**CHLRE_17g720050v5 – AAA+ ATPase domain-containing protein in Chlamydomonas reinhardtii**

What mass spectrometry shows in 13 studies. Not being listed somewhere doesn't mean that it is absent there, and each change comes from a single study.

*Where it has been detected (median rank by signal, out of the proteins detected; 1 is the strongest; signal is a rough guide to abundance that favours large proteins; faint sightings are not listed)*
cultured cells | rank 130 of 2600 (11 studies, middle half 100 to 210)

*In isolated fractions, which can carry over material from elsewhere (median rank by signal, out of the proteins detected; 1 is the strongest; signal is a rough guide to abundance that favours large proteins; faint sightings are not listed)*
cultured cells, membranes | rank 54 of 1800 (1 study)
cultured cells, thylakoids | rank 65 of 2200 (1 study)
thylakoids, BN-PAGE gel region | rank 58 of 820 (1 study)